Title: KIAA1609 – KIAA1609 protein, isoform CRA_a in Homo sapiens

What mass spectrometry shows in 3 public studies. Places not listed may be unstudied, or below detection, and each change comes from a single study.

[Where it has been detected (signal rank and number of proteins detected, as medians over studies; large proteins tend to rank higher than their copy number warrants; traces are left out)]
* LM2 cells: no. 2300 of 7400 (1 study)
* coronary artery smooth muscle cells: no. 2300 of 3400 (1 study)
* blood platelets: no. 2600 of 4100 (1 study)